**Bordetella pertussis BP2447 (7-methyl-GTP pyrophosphatase)**

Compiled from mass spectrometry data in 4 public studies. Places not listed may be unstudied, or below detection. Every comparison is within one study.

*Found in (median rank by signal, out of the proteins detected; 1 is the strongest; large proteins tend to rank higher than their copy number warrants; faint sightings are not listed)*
- cultured cells — rank 520 of 1500 (4 studies, 290 to 640)

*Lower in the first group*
- Bordetella pertussis Tohama I cultured in Steiner-Scholte medium | hfq deletion vs wild type, both in iron-replete medium | 2.4x (n=4)
- Bordetella pertussis Tohama I cultured in Steiner-Scholte medium | iron-depleted vs iron-replete medium, wild type | 4.1x (n=4)